## Rattus norvegicus Tubb1, Tubulin beta chain

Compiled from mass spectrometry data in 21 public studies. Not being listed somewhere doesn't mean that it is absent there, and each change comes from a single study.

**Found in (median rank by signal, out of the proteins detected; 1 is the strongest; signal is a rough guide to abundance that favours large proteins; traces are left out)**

- bone marrow mesenchymal stromal cells | rank 64 of 7300 (1 study)
- blood | rank 45 of 1400 (1 study)
- testis | rank 530 of 4400 (2 studies, 44 to 1000)
- lung | rank 1500 of 7600 (2 studies, 1100 to 1900)
- PC12 cells | rank 1100 of 3900 (1 study)
- left atrium | rank 1400 of 5600 (1 study)
- right ventricle | rank 1800 of 5300 (1 study)
- right atrium | rank 2000 of 5700 (1 study)
- brain | rank 1900 of 3900 (3 studies, 11 to 3300)
- kidney | rank 2500 of 6500 (2 studies, 2100 to 2900)
- heart left ventricle | rank 2000 of 3300 (1 study)
- heart | rank 2400 of 4500 (2 studies, 2300 to 2600)
- skeletal muscle | rank 2200 of 3400 (1 study)
- left ventricle | rank 2900 of 5400 (1 study)
- frontal cortex | rank 3200 of 4800 (1 study)
- glomerulus | rank 3800 of 6200 (1 study)
- liver | rank 3600 of 5600 (2 studies, 2300 to 4900)
- primitive heart tube | rank 4700 of 7100 (1 study)
- hippocampus | rank 5400 of 8500 (2 studies, 5200 to 5600)

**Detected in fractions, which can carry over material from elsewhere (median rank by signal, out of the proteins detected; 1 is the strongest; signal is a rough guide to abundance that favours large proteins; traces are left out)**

- liver, microsomes | rank 170 of 5400 (1 study)

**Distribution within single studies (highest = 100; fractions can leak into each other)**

- testis 100, lung 82, kidney 41, skeletal muscle 31

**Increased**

- left ventricular myocardium of adult male Sprague-Dawley rats; 4 h after 13.5 min ischemia-reperfusion vs early time point, without preconditioning: 2.6× (n=8)

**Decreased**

- left ventricular myocardium of adult male Sprague-Dawley rats; ischemic preconditioning vs no preconditioning, 4 h after reperfusion from 13.5 min ischemia: 2× (n=8)

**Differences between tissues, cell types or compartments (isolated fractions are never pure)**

- femoral bone tissue of rats; defect callus with scaffold vs contralateral bone, non-diabetic rats, 21 days: 1.7× lower (n=4)
- femoral bone tissue of rats; defect callus with scaffold vs contralateral bone, diabetic rats, 21 days: 2.2× lower (n=4)
- Rattus norvegicus; lung vs kidney: 1.9× higher (n=4)
- Rattus norvegicus; testis vs kidney: 2.3× higher (n=4)